Protein content of the mouse nucleus accumbens shell (C57BL/6J, chronic nicotine study) [1-187 of 1871]

Tissue punches of the nucleus accumbens shell, a ventral striatal region that receives dopamine input from the ventral tegmental area and is central to drug reward, were taken from male and female C57BL/6J mice. Some mice drank nicotine in saccharin-sweetened water for 21 days and others drank a pH-matched tartaric acid and saccharin control. All were switched to plain water 24 h before collection, a point at which nicotine-exposed mice can show signs of withdrawal. The ranking pools all sexes and treatments.

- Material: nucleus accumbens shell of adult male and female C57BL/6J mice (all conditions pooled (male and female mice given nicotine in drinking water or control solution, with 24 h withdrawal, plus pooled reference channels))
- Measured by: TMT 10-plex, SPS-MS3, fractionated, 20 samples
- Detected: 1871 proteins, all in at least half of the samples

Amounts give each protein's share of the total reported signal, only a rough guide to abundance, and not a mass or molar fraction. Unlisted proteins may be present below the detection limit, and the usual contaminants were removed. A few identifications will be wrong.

Tuba1b (Tubulin alpha-1B chain) [P05213]: 22000 ppm; Actb (Actin, cytoplasmic 1) [P60710]: 20000 ppm; Atp1a3 (Sodium/potassium-transporting ATPase subunit alpha-3) [Q6PIC6]: 19000 ppm; Tubb2a (Tubulin beta-2A chain) [Q7TMM9]: 15000 ppm; Sptan1 (Spectrin alpha chain, non-erythrocytic 1) [P16546]: 13000 ppm; Eno1 (Alpha-enolase) [P17182]: 11000 ppm; Dpysl2 (Dihydropyrimidinase-related protein 2) [O08553]: 11000 ppm; Cltc (Clathrin heavy chain 1) [Q68FD5]: 10000 ppm; Gapdh (Glyceraldehyde-3-phosphate dehydrogenase) [P16858]: 10000 ppm; Sptbn1 (Spectrin beta chain, non-erythrocytic 1) [Q62261]: 9600 ppm; Ckb (Creatine kinase B-type) [Q04447]: 9300 ppm; Atp5f1a (ATP synthase F(1) complex subunit alpha, mitochondrial) [Q03265]: 8700 ppm.
Atp5f1b (ATP synthase F(1) complex catalytic subunit beta, mitochondrial) [P56480]: 7900 ppm; Ywhaz (14-3-3 protein zeta/delta) [P63101]: 7600 ppm; Hspa8 (Heat shock cognate 71 kDa protein) [P63017]: 6800 ppm; Basp1 (Brain acid soluble protein 1) [Q91XV3]: 6700 ppm; Nsf (Vesicle-fusing ATPase) [P46460]: 6700 ppm; Pkm (Pyruvate kinase PKM) [P52480]: 6500 ppm; Aldoa (Fructose-bisphosphate aldolase A) [P05064]: 6500 ppm; Stxbp1 (Syntaxin-binding protein 1) [O08599]: 6100 ppm; Mdh2 (Malate dehydrogenase, mitochondrial) [P08249]: 5900 ppm; Aco2 (Aconitate hydratase, mitochondrial) [Q99KI0]: 5900 ppm; Hsp90ab1 (Heat shock protein HSP 90-beta) [P11499]: 5700 ppm; Map1a (Microtubule-associated protein 1A) [Q9QYR6]: 5700 ppm.
Ywhae (14-3-3 protein epsilon) [P62259]: 5400 ppm; Map2 (Microtubule-associated protein 2) [P20357]: 4900 ppm; Syn1 (Synapsin-1) [O88935]: 4900 ppm; Tubb4b (Tubulin beta-4B chain) [P68372]: 4700 ppm; Dync1h1 (Cytoplasmic dynein 1 heavy chain 1) [Q9JHU4]: 4500 ppm; Hk1 (Hexokinase-1) [P17710]: 4400 ppm; Gnao1 (Guanine nucleotide-binding protein G(o) subunit alpha) [P18872]: 3900 ppm; Ncam1 (Neural cell adhesion molecule 1) [P13595]: 3900 ppm; Ap2b1 (AP-2 complex subunit beta) [Q9DBG3]: 3800 ppm; Gap43 (Neuromodulin) [P06837]: 3800 ppm; Atp1a1 (Sodium/potassium-transporting ATPase subunit alpha-1) [Q8VDN2]: 3700 ppm; Mbp (Myelin basic protein) [P04370]: 3700 ppm.
Calm3/Calm2/Calm1 (Calmodulin-3) [P0DP28]: 3700 ppm; Ldhb (L-lactate dehydrogenase B chain) [P16125]: 3600 ppm; Vdac1 (Non-selective voltage-gated ion channel VDAC1) [Q60932]: 3600 ppm; Got2 (Aspartate aminotransferase, mitochondrial) [P05202]: 3500 ppm; Atp6v1a (V-type proton ATPase catalytic subunit A) [P50516]: 3500 ppm; Cnp (2',3'-cyclic-nucleotide 3'-phosphodiesterase) [P16330]: 3500 ppm; Pgk1 (Phosphoglycerate kinase 1) [P09411]: 3500 ppm; Dnm1 (Dynamin-1) [P39053]: 3400 ppm; Slc25a4 (ADP/ATP translocase 1) [P48962]: 3400 ppm; Atp2b1 (Plasma membrane calcium-transporting ATPase 1) [G5E829]: 3400 ppm; Mdh1 (Malate dehydrogenase, cytoplasmic) [P14152]: 3400 ppm; Pgam1 (Phosphoglycerate mutase 1) [Q9DBJ1]: 3400 ppm.
Ppp3ca (Protein phosphatase 3 catalytic subunit alpha) [P63328]: 3400 ppm; Camk2a (Calcium/calmodulin-dependent protein kinase type II subunit alpha) [P11798]: 3300 ppm; Slc1a2 (Excitatory amino acid transporter 2) [P43006]: 3300 ppm; Tpi1 (Triosephosphate isomerase) [P17751]: 3200 ppm; Hbb-b1/Hbb-b2 (Hemoglobin subunit beta-1) [P02088]: 3100 ppm; Alb (Albumin) [P07724]: 3100 ppm; Actn1 (Alpha-actinin-1) [Q7TPR4]: 3100 ppm; Myh10 (Myosin-10) [Q61879]: 3100 ppm; Syn2 (Synapsin-2) [Q64332]: 3100 ppm; Snca (Alpha-synuclein) [O55042]: 3100 ppm; Atp6v1b2 (V-type proton ATPase subunit B, brain isoform) [P62814]: 3000 ppm; Ppia (Peptidyl-prolyl cis-trans isomerase A) [P17742]: 3000 ppm.
Atp1a2 (Sodium/potassium-transporting ATPase subunit alpha-2) [Q6PIE5]: 2900 ppm; Gnb1 (Guanine nucleotide-binding protein G(I)/G(S)/G(T) subunit beta-1) [P62874]: 2900 ppm; Hspa4 (Heat shock 70 kDa protein 4) [Q61316]: 2900 ppm; Atp1b1 (Sodium/potassium-transporting ATPase subunit beta-1) [P14094]: 2800 ppm; Plp1 (Myelin proteolipid protein) [P60202]: 2800 ppm; Pacsin1 (Protein kinase C and casein kinase substrate in neurons protein 1) [Q61644]: 2800 ppm; Hist1h2bp/H2bc12/H2bc4/… (Histone H2B type 1-P) [Q8CGP2]: 2800 ppm; Ap2a1 (AP-2 complex subunit alpha-1) [P17426]: 2800 ppm; Ywhag (14-3-3 protein gamma) [P61982]: 2700 ppm; Map6 (Microtubule-associated protein 6) [Q7TSJ2]: 2700 ppm; Map1b (Microtubule-associated protein 1B) [P14873]: 2700 ppm; Eno2 (Gamma-enolase) [P17183]: 2700 ppm.
Ldha (L-lactate dehydrogenase A chain) [P06151]: 2700 ppm; Syt1 (Synaptotagmin-1) [P46096]: 2600 ppm; Gpm6a (Neuronal membrane glycoprotein M6-a) [P35802]: 2600 ppm; Plec (Plectin) [Q9QXS1]: 2500 ppm; Vcp (Transitional endoplasmic reticulum ATPase) [Q01853]: 2500 ppm; Hspd1 (60 kDa heat shock protein, mitochondrial) [P63038]: 2500 ppm; Stx1b (Syntaxin-1B) [P61264]: 2500 ppm; Crmp1 (Dihydropyrimidinase-related protein 1) [P97427]: 2500 ppm; Gdi1 (Rab GDP dissociation inhibitor alpha) [P50396]: 2400 ppm; Tubb3 (Tubulin beta-3 chain) [Q9ERD7]: 2400 ppm; Glul (Glutamine synthetase) [P15105]: 2400 ppm; Uqcrc2 (Cytochrome b-c1 complex subunit 2, mitochondrial) [Q9DB77]: 2400 ppm.
Ckmt1 (Creatine kinase U-type, mitochondrial) [P30275]: 2400 ppm; Hsp90aa1 (Heat shock protein HSP 90-alpha) [P07901]: 2300 ppm; Snap25 (Synaptosomal-associated protein 25) [P60879]: 2300 ppm; Tomm70 (Mitochondrial import receptor subunit TOM70) [Q9CZW5]: 2300 ppm; Cfl1 (Cofilin-1) [P18760]: 2300 ppm; Uba1 (Ubiquitin-like modifier-activating enzyme 1) [Q02053]: 2300 ppm; Glud1 (Glutamate dehydrogenase 1, mitochondrial) [P26443]: 2200 ppm; H4c1 (Histone H4) [P62806]: 2200 ppm; Atp6v0a1 (V-type proton ATPase 116 kDa subunit a 1) [Q9Z1G4]: 2200 ppm; Atp5f1c (ATP synthase F(1) complex subunit gamma, mitochondrial) [Q91VR2]: 2200 ppm; Cs (Citrate synthase, mitochondrial) [Q9CZU6]: 2200 ppm; Nefm (Neurofilament medium polypeptide) [P08553]: 2200 ppm.
Ank2 (Ankyrin-2) [Q8C8R3]: 2200 ppm; Immt (MICOS complex subunit Mic60) [Q8CAQ8]: 2200 ppm; Vdac2 (Non-selective voltage-gated ion channel VDAC2) [Q60930]: 2200 ppm; Ppp2r1a (Serine/threonine-protein phosphatase 2A 65 kDa regulatory subunit A alpha isoform) [Q76MZ3]: 2200 ppm; Abat (4-aminobutyrate aminotransferase, mitochondrial) [P61922]: 2100 ppm; Pdhb (Pyruvate dehydrogenase E1 component subunit beta, mitochondrial) [Q9D051]: 2100 ppm; Uchl1 (Ubiquitin carboxyl-terminal hydrolase isozyme L1) [Q9R0P9]: 2100 ppm; Slc25a5 (ADP/ATP translocase 2) [P51881]: 2100 ppm; Sucla2 (Succinate--CoA ligase [ADP-forming] subunit beta, mitochondrial) [Q9Z2I9]: 2100 ppm; Pfkm (ATP-dependent 6-phosphofructokinase, muscle type) [P47857]: 2000 ppm; Ndufs1 (NADH-ubiquinone oxidoreductase 75 kDa subunit, mitochondrial) [Q91VD9]: 2000 ppm; Ina (Alpha-internexin) [P46660]: 2000 ppm.
Akap5 (A-kinase anchor protein 5) [D3YVF0]: 1900 ppm; Epb41l3 (Band 4.1-like protein 3) [Q9WV92]: 1900 ppm; Prkar2b (cAMP-dependent protein kinase type II-beta regulatory subunit) [P31324]: 1900 ppm; Gpi (Glucose-6-phosphate isomerase) [P06745]: 1900 ppm; Eef1a2 (Elongation factor 1-alpha 2) [P62631]: 1900 ppm; Uqcrc1 (Cytochrome b-c1 complex subunit 1, mitochondrial) [Q9CZ13]: 1800 ppm; Sh3gl2 (Endophilin-A1) [Q62420]: 1800 ppm; Hnrnpa2b1 (Heterogeneous nuclear ribonucleoproteins A2/B1) [O88569]: 1800 ppm; Cox5b (Cytochrome c oxidase subunit 5B, mitochondrial) [P19536]: 1800 ppm; Amph (Amphiphysin) [Q7TQF7]: 1800 ppm; Idh3a (Isocitrate dehydrogenase [NAD] subunit alpha, mitochondrial) [Q9D6R2]: 1800 ppm; Cap1 (Adenylyl cyclase-associated protein 1) [P40124]: 1800 ppm.
Nefl (Neurofilament light polypeptide) [P08551]: 1800 ppm; Ap2a2 (AP-2 complex subunit alpha-2) [P17427]: 1800 ppm; Prdx5 (Peroxiredoxin-5, mitochondrial) [P99029]: 1700 ppm; Slc25a12 (Electrogenic aspartate/glutamate antiporter SLC25A12, mitochondrial) [Q8BH59]: 1700 ppm; Rtn1 (Reticulon-1) [Q8K0T0]: 1700 ppm; Atp2a2 (Sarcoplasmic/endoplasmic reticulum calcium ATPase 2) [O55143]: 1700 ppm; Gda (Guanine deaminase) [Q9R111]: 1700 ppm; Pcp4 (Calmodulin regulator protein PCP4) [P63054]: 1700 ppm; Opa1 (Dynamin-like GTPase OPA1, mitochondrial) [P58281]: 1700 ppm; Rab3a (Ras-related protein Rab-3A) [P63011]: 1700 ppm; Tnr (Tenascin-R) [Q8BYI9]: 1700 ppm; Napb (Beta-soluble NSF attachment protein) [P28663]: 1600 ppm.
Fh (Fumarate hydratase, mitochondrial) [P97807]: 1600 ppm; Sdha (Succinate dehydrogenase [ubiquinone] flavoprotein subunit, mitochondrial) [Q8K2B3]: 1600 ppm; Pygb (Glycogen phosphorylase, brain form) [Q8CI94]: 1600 ppm; Cntn1 (Contactin-1) [P12960]: 1600 ppm; Camkv (CaM kinase-like vesicle-associated protein) [Q3UHL1]: 1600 ppm; Synj1 (Synaptojanin-1) [Q8CHC4]: 1600 ppm; Prdx1 (Peroxiredoxin-1) [P35700]: 1600 ppm; Acat1 (Acetyl-CoA acetyltransferase, mitochondrial) [Q8QZT1]: 1600 ppm; Mapt (Microtubule-associated protein tau) [P10637]: 1600 ppm; Camk2b (Calcium/calmodulin-dependent protein kinase type II subunit beta) [P28652]: 1600 ppm; Got1 (Aspartate aminotransferase, cytoplasmic) [P05201]: 1600 ppm; Septin7 (Septin-7) [O55131]: 1500 ppm.
Atp2b2 (Plasma membrane calcium-transporting ATPase 2) [Q9R0K7]: 1500 ppm; Pdia3 (Protein disulfide-isomerase A3) [P27773]: 1500 ppm; Stip1 (Stress-induced-phosphoprotein 1) [Q60864]: 1500 ppm; Acta1/Actc1/Acta2/… (Actin, alpha skeletal muscle) [P68134]: 1500 ppm; Septin5 (Septin-5) [Q9Z2Q6]: 1500 ppm; Gnb2 (Guanine nucleotide-binding protein G(I)/G(S)/G(T) subunit beta-2) [P62880]: 1500 ppm; Tubb4a (Tubulin beta-4A chain) [Q9D6F9]: 1500 ppm; Atp5pd (ATP synthase peripheral stalk subunit d, mitochondrial) [Q9DCX2]: 1500 ppm; Nme1 (Nucleoside diphosphate kinase A) [P15532]: 1500 ppm; Pdha1 (Pyruvate dehydrogenase E1 component subunit alpha, somatic form, mitochondrial) [P35486]: 1500 ppm; Pebp1 (Phosphatidylethanolamine-binding protein 1) [P70296]: 1500 ppm; Pfkp (ATP-dependent 6-phosphofructokinase, platelet type) [Q9WUA3]: 1400 ppm.
Bsn (Protein bassoon) [O88737]: 1400 ppm; Nptn (Neuroplastin) [P97300]: 1400 ppm; Myo5a (Unconventional myosin-Va) [Q99104]: 1400 ppm; Aldh5a1 (Succinate-semialdehyde dehydrogenase, mitochondrial) [Q8BWF0]: 1400 ppm; Stx1a (Syntaxin-1A) [O35526]: 1400 ppm; Atp6v0d1 (V-type proton ATPase subunit d 1) [P51863]: 1400 ppm; Ppp1r1b (Protein phosphatase 1 regulatory subunit 1B) [Q60829]: 1400 ppm; Cct8 (T-complex protein 1 subunit theta) [P42932]: 1400 ppm; Hspa12a (Heat shock 70 kDa protein 12A) [Q8K0U4]: 1400 ppm; Syp (Synaptophysin) [Q62277]: 1400 ppm; Hspe1 (10 kDa heat shock protein, mitochondrial) [Q64433]: 1400 ppm; Park7 (Parkinson disease protein 7 homolog) [Q99LX0]: 1400 ppm.
Add1 (Alpha-adducin) [Q9QYC0]: 1400 ppm; Dlat (Dihydrolipoyllysine-residue acetyltransferase component of pyruvate dehydrogenase complex, mitochondrial) [Q8BMF4]: 1400 ppm; Cox5a (Cytochrome c oxidase subunit 5A, mitochondrial) [P12787]: 1400 ppm; Cox4i1 (Cytochrome c oxidase subunit 4 isoform 1, mitochondrial) [P19783]: 1400 ppm; Ran/Rasl2-9 (GTP-binding nuclear protein Ran) [P62827]: 1300 ppm; Tkt (Transketolase) [P40142]: 1300 ppm; Dpysl4 (Dihydropyrimidinase-related protein 4) [O35098]: 1300 ppm; Tppp (Tubulin polymerization-promoting protein) [Q7TQD2]: 1300 ppm; Ywhab (14-3-3 protein beta/alpha) [Q9CQV8]: 1300 ppm; Cand1 (Cullin-associated NEDD8-dissociated protein 1) [Q6ZQ38]: 1300 ppm; Sfxn3 (Sideroflexin-3) [Q91V61]: 1300 ppm; Slc25a22 (Mitochondrial glutamate carrier 1) [Q9D6M3]: 1300 ppm.
Tuba4a (Tubulin alpha-4A chain) [P68368]: 1300 ppm; Pde1b (Dual specificity calcium/calmodulin-dependent 3',5'-cyclic nucleotide phosphodiesterase 1B) [Q01065]: 1300 ppm; Baiap2 (BAR/IMD domain-containing adapter protein 2) [Q8BKX1]: 1300 ppm; Aldoc (Fructose-bisphosphate aldolase C) [P05063]: 1300 ppm; Hba (Hemoglobin subunit alpha) [P01942]: 1300 ppm; Slc3a2 (Amino acid transporter heavy chain SLC3A2) [P10852]: 1300 ppm; Hspa5 (Endoplasmic reticulum chaperone BiP) [P20029]: 1300 ppm.

Cytoskeletal proteins (tubulins, actin, non-erythrocytic spectrins) and the neuronal sodium pump subunit Atp1a3 lead the list, followed by glycolytic and mitochondrial energy enzymes. Synaptic vesicle machinery such as Stxbp1, Nsf and synapsin-1, along with the growth-associated proteins Gap43 and Basp1, rank high, which fits a neuron-rich grey matter region. Because sexes and treatments are pooled, the ranking describes the region in general and not any single condition. The 20 channels come from 16 mice; the other four are pooled reference mixes of the same samples.